Pseudomonas aeruginosa aroC Chorismate synthase

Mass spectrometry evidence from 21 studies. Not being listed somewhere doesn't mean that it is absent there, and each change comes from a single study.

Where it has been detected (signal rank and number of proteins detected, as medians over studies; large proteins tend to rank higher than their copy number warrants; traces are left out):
* cultured cells (Pseudomonas aeruginosa with Pseudomonas phage WCHPA-P1): rank 240 of 3400 (1 study)
* cultured cells: rank 710 of 2700 (18 studies, middle half 600 to 790)
* intracellular in epithelial cells (Pseudomonas aeruginosa with Homo sapiens): rank 1200 of 4200 (1 study)
* pellicle biofilm: rank 910 of 1800 (1 study)
* cultured cells (Pseudomonas aeruginosa with Pseudomonas phage phiKZ): rank 1200 of 3000 (2 studies, 610 to 1900)

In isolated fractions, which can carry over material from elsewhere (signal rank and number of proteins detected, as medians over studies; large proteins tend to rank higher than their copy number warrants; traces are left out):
* cultured cells, soluble fraction: rank 670 of 2200 (1 study)